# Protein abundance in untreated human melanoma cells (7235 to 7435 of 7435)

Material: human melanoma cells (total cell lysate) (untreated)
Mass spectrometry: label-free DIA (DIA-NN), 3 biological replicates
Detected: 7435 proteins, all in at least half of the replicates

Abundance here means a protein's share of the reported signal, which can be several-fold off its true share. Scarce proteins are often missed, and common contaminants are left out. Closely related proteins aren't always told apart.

gene,protein name,share (ppm),seen in
CDC7,Cell division cycle 7-related protein kinase,0.99,3/3
CRTC3,CREB-regulated transcription coactivator 3,0.99,2/3
SYDE1,Rho GTPase-activating protein SYDE1,0.99,3/3
ADRA2A,Alpha-2A adrenergic receptor,0.99,3/3
TFE3,Transcription factor E3,0.99,2/3
GPATCH1,G patch domain-containing protein 1,0.97,3/3
DTD2,D-aminoacyl-tRNA deacylase 2,0.96,2/3
CDCA2,Cell division cycle-associated protein 2,0.96,3/3
INO80D,INO80 complex subunit D,0.96,3/3
SHC4,SHC-transforming protein 4,0.95,3/3
SLC27A2,Long-chain fatty acid transport protein 2,0.95,3/3
CRTC2,CREB-regulated transcription coactivator 2,0.94,3/3
SHROOM3,Protein Shroom3,0.94,3/3
FAM117A,Protein FAM117A,0.93,3/3
ADAM17,Disintegrin and metalloproteinase domain-containing protein 17,0.93,2/3
ZNF697,Zinc finger protein 697,0.93,2/3
ZCCHC17,Zinc finger CCHC domain-containing protein 17,0.93,2/3
ZSCAN21,Zinc finger and SCAN domain-containing protein 21,0.92,3/3
RNF19B,E3 ubiquitin-protein ligase RNF19B,0.92,3/3
RNF4,E3 ubiquitin-protein ligase RNF4,0.92,3/3
RAD54L,DNA repair and recombination protein RAD54-like,0.91,3/3
ICE1,Little elongation complex subunit 1,0.91,3/3
RC3H2,Roquin-2,0.9,2/3
NLRP6,"NACHT, LRR and PYD domains-containing protein 6",0.9,2/3
GMIP,GEM-interacting protein,0.9,3/3
NAPB,Beta-soluble NSF attachment protein,0.9,2/3
REPS2,RalBP1-associated Eps domain-containing protein 2,0.9,3/3
PHF12,PHD finger protein 12,0.9,3/3
CCDC186,Coiled-coil domain-containing protein 186,0.9,3/3
ABCA2,ATP-binding cassette sub-family A member 2,0.89,2/3
MLLT6,Protein AF-17,0.89,3/3
BDP1,Transcription factor TFIIIB component B'' homolog,0.89,3/3
EVI5L,EVI5-like protein,0.88,3/3
SGPP1,Sphingosine-1-phosphate phosphatase 1,0.88,3/3
MTRF1L,"Peptide chain release factor 1-like, mitochondrial",0.88,3/3
DNAJC14,DnaJ homolog subfamily C member 14,0.87,2/3
ADAMTS1,A disintegrin and metalloproteinase with thrombospondin motifs 1,0.86,3/3
TPCN1,Two pore channel protein 1,0.86,3/3
RFX7,DNA-binding protein RFX7,0.86,3/3
SIPA1L1,Signal-induced proliferation-associated 1-like protein 1,0.84,3/3
BCORL1,BCL-6 corepressor-like protein 1,0.84,3/3
ZNF131,Zinc finger protein 131,0.84,3/3
PLCXD1,PI-PLC X domain-containing protein 1,0.83,2/3
SKAP2,Src kinase-associated phosphoprotein 2,0.83,2/3
POU3F2,"POU domain, class 3, transcription factor 2",0.83,3/3
POLM,DNA-directed DNA/RNA polymerase mu,0.82,3/3
TMPPE,Transmembrane protein with metallophosphoesterase domain,0.79,2/3
ZNF773,Zinc finger protein 773,0.79,2/3
HGFAC,Hepatocyte growth factor activator serine protease,0.79,3/3
CCDC51,Mitochondrial potassium channel,0.78,2/3
GFPT2,Glutamine--fructose-6-phosphate aminotransferase [isomerizing] 2,0.78,3/3
SLCO3A1,Solute carrier organic anion transporter family member 3A1,0.78,3/3
SPRY1,Protein sprouty homolog 1,0.78,3/3
BIRC7,Baculoviral IAP repeat-containing protein 7,0.78,3/3
ZNF264,Zinc finger protein 264,0.78,3/3
DPAGT1,UDP-N-acetylglucosamine--dolichyl-phosphate N-acetylglucosaminephosphotransferase,0.77,2/3
TGIF2,Homeobox protein TGIF2,0.76,2/3
SLC35A1,CMP-sialic acid transporter,0.76,2/3
RNF10,E3 ubiquitin-protein ligase RNF10,0.76,3/3
ZBTB48,Zinc finger and BTB domain-containing protein 48,0.76,3/3
SEMA6D,Semaphorin-6D,0.76,3/3
PACS2,Phosphofurin acidic cluster sorting protein 2,0.75,3/3
MRPS10,Small ribosomal subunit protein uS10m,0.74,2/3
PCDHGB1,Protocadherin gamma-B1,0.74,3/3
ABCB10,"ATP-binding cassette sub-family B member 10, mitochondrial",0.74,2/3
DGKQ,Diacylglycerol kinase theta,0.74,2/3
SGK1,Serine/threonine-protein kinase Sgk1,0.73,2/3
SLC39A11,Zinc transporter ZIP11,0.72,2/3
SSH2,Protein phosphatase Slingshot homolog 2,0.72,2/3
AFAP1,Actin filament-associated protein 1,0.71,3/3
CCSER2,Serine-rich coiled-coil domain-containing protein 2,0.71,3/3
CYP4V2,Cytochrome P450 4V2,0.71,2/3
SPICE1,Spindle and centriole-associated protein 1,0.71,3/3
FOXO1,Forkhead box protein O1,0.71,3/3
KDM4C,Lysine-specific demethylase 4C,0.71,3/3
H2AC4/H2AC25,Histone H2A type 1-B/E,0.71,2/3
C18orf32,UPF0729 protein C18orf32,0.69,2/3
MYO19,Unconventional myosin-XIX,0.69,2/3
SURF1,Surfeit locus protein 1,0.69,2/3
ANKRD13D,Ankyrin repeat domain-containing protein 13D,0.69,3/3
KLHL29,Kelch-like protein 29,0.68,3/3
MALSU1,Mitochondrial assembly of ribosomal large subunit protein 1,0.68,2/3
THAP4,Peroxynitrite isomerase THAP4,0.68,3/3
THUMPD2,U6 snRNA (guanine-N(2))-methyltransferase THUMPD2,0.67,2/3
GPR158,Metabotropic glycine receptor,0.67,2/3
TLR2,Toll-like receptor 2,0.67,3/3
NAV2,Neuron navigator 2,0.67,3/3
AMOTL2,Angiomotin-like protein 2,0.65,2/3
C3orf38,Uncharacterized protein C3orf38,0.65,2/3
OSBPL7,Oxysterol-binding protein-related protein 7,0.65,3/3
RARB,Retinoic acid receptor beta,0.64,2/3
SASS6,Spindle assembly abnormal protein 6 homolog,0.64,3/3
ZEB1,Zinc finger E-box-binding homeobox 1,0.64,3/3
TBX3,T-box transcription factor TBX3,0.64,3/3
THEMIS2,Protein THEMIS2,0.64,2/3
EPHB3,Ephrin type-B receptor 3,0.64,2/3
TRUB2,"Pseudouridylate synthase TRUB2, mitochondrial",0.64,2/3
WASHC2C,WASH complex subunit 2C,0.63,3/3
CHSY1,Chondroitin sulfate synthase 1,0.62,2/3
RARS2,"Probable arginine--tRNA ligase, mitochondrial",0.62,2/3
TSPYL4,Testis-specific Y-encoded-like protein 4,0.61,2/3
NVL,Nuclear valosin-containing protein-like,0.6,2/3
TAB2,TGF-beta-activated kinase 1 and MAP3K7-binding protein 2,0.6,3/3
SLC43A1,Large neutral amino acids transporter small subunit 3,0.6,3/3
SDC2,Syndecan-2,0.59,2/3
GINM1,Glycoprotein integral membrane protein 1,0.59,2/3
SPATA13,Spermatogenesis-associated protein 13,0.59,3/3
NAF1,H/ACA ribonucleoprotein complex non-core subunit NAF1,0.59,3/3
HIVEP1,Zinc finger protein 40,0.58,3/3
ZNHIT1,Zinc finger HIT domain-containing protein 1,0.58,2/3
R3HCC1L,Coiled-coil domain-containing protein R3HCC1L,0.58,3/3
ZFYVE27,Protrudin,0.57,3/3
XRCC2,DNA repair protein XRCC2,0.57,2/3
CENATAC,Centrosomal AT-AC splicing factor,0.56,3/3
TATDN3,Deoxyribonuclease TATDN3,0.56,3/3
PIEZO1,Piezo-type mechanosensitive ion channel component 1,0.56,2/3
TTC7A,Tetratricopeptide repeat protein 7A,0.56,3/3
ZNF648,Zinc finger protein 648,0.55,2/3
NME4,"Nucleoside diphosphate kinase, mitochondrial",0.54,3/3
DGCR2,Integral membrane protein DGCR2/IDD,0.53,2/3
TMCO6,Transmembrane and coiled-coil domain-containing protein 6,0.52,3/3
SKIL,Ski-like protein,0.52,2/3
TRAK2,Trafficking kinesin-binding protein 2,0.52,3/3
SLC41A3,Solute carrier family 41 member 3,0.51,3/3
SLX4IP,Protein SLX4IP,0.51,3/3
KSR1,Kinase suppressor of Ras 1,0.5,3/3
DISC1,Disrupted in schizophrenia 1 protein,0.5,3/3
CINP,Cyclin-dependent kinase 2-interacting protein,0.5,3/3
FAM219A,Protein FAM219A,0.5,3/3
ARVCF,Splicing regulator ARVCF,0.49,2/3
HBP1,HMG box-containing protein 1,0.47,3/3
SMTN,Smoothelin,0.47,2/3
ATP5MJ,"ATP synthase F(0) complex subunit j, mitochondrial",0.47,3/3
LGR4,Leucine-rich repeat-containing G-protein coupled receptor 4,0.46,2/3
BBC3,"Bcl-2-binding component 3, isoforms 1/2",0.46,2/3
ZBTB17,Zinc finger and BTB domain-containing protein 17,0.46,2/3
TRIM58,E3 ubiquitin-protein ligase TRIM58,0.43,3/3
S1PR2,Sphingosine 1-phosphate receptor 2,0.43,3/3
PPP1R35,Protein phosphatase 1 regulatory subunit 35,0.43,2/3
PMS2CL,Protein PMS2CL,0.42,3/3
SGMS2,Phosphatidylcholine:ceramide cholinephosphotransferase 2,0.41,2/3
CKAP2L,Cytoskeleton-associated protein 2-like,0.41,3/3
TFAP4,Transcription factor AP-4,0.4,2/3
RGPD5,RANBP2-like and GRIP domain-containing protein 5/6,0.39,3/3
MGAM2,Probable maltase-glucoamylase 2,0.39,2/3
LATS1,Serine/threonine-protein kinase LATS1,0.39,2/3
DHX32,Putative pre-mRNA-splicing factor ATP-dependent RNA helicase DHX32,0.38,2/3
RPGR,X-linked retinitis pigmentosa GTPase regulator,0.37,3/3
KDM5A,Lysine-specific demethylase 5A,0.37,2/3
SNX32,Sorting nexin-32,0.36,2/3
WDR83,WD repeat domain-containing protein 83,0.35,2/3
FZD7,Frizzled-7,0.35,2/3
CIBAR1,CBY1-interacting BAR domain-containing protein 1,0.34,3/3
CLIP4,CAP-Gly domain-containing linker protein 4,0.34,3/3
OCC1,Overexpressed in colon carcinoma 1 protein,0.34,2/3
ARHGEF17,Rho guanine nucleotide exchange factor 17,0.33,2/3
TBKBP1,TANK-binding kinase 1-binding protein 1,0.33,2/3
ZNF770,Zinc finger protein 770,0.32,2/3
STK16,Serine/threonine-protein kinase 16,0.31,2/3
SLC39A9,Zinc transporter ZIP9,0.31,2/3
ERICH1,Glutamate-rich protein 1,0.31,3/3
CRTC1,CREB-regulated transcription coactivator 1,0.3,3/3
DYNC2I1,Cytoplasmic dynein 2 intermediate chain 1,0.3,2/3
CLSPN,Claspin,0.29,3/3
INA,Alpha-internexin,0.28,2/3
ZFYVE9,Zinc finger FYVE domain-containing protein 9,0.28,2/3
RREB1,Ras-responsive element-binding protein 1,0.27,3/3
NR4A1,Nuclear receptor subfamily 4immunitygroup A member 1,0.27,3/3
TNFSF13B,Tumor necrosis factor ligand superfamily member 13B,0.27,3/3
PYURF,"Protein preY, mitochondrial",0.26,2/3
SNX21,Sorting nexin-21,0.26,2/3
ZNF805,Zinc finger protein 805,0.25,2/3
GLI3,Transcriptional activator GLI3,0.25,2/3
ANKRD11,Ankyrin repeat domain-containing protein 11,0.24,2/3
PRICKLE3,Prickle planar cell polarity protein 3,0.24,2/3
HERPUD1,Homocysteine-responsive endoplasmic reticulum-resident ubiquitin-like domain member 1 protein,0.23,2/3
PLAAT3,Phospholipase A and acyltransferase 3,0.23,2/3
KMT2E,Inactive histone-lysine N-methyltransferase 2E,0.22,2/3
GPATCH2,G patch domain-containing protein 2,0.21,2/3
CA5B,"Carbonic anhydrase 5B, mitochondrial",0.21,2/3
CTAG2,Cancer/testis antigen 2,0.21,3/3
AGTPBP1,Cytosolic carboxypeptidase 1,0.2,3/3
ERCC8,DNA excision repair protein ERCC-8,0.2,2/3
MRPL33,Large ribosomal subunit protein bL33m,0.19,2/3
E2F8,Transcription factor E2F8,0.19,2/3
ZKSCAN4,Zinc finger protein with KRAB and SCAN domains 4,0.19,2/3
GPBP1,Vasculin,0.19,2/3
MFSD14B,Hippocampus abundant transcript-like protein 1,0.17,2/3
GAP43,Neuromodulin,0.17,2/3
GPN2,GPN-loop GTPase 2,0.15,2/3
TASOR2,Protein TASOR 2,0.15,2/3
CNTROB,Centrobin,0.15,2/3
ZNF587,Zinc finger protein 587,0.13,2/3
FAM219B,Protein FAM219B,0.13,3/3
ZC3H11B/ZC3H11A,Zinc finger CCCH domain-containing protein 11B,0.1,2/3
CNTNAP2,Contactin-associated protein-like 2,0.083,2/3
METAP1D,"Methionine aminopeptidase 1D, mitochondrial",0.08,2/3
RSF1,Remodeling and spacing factor 1,0.075,2/3
ZNF146,Zinc finger protein OZF,0.06,2/3
CBARP,Voltage-dependent calcium channel beta subunit-associated regulatory protein,0.048,2/3
CDT1,DNA replication factor Cdt1,0.034,2/3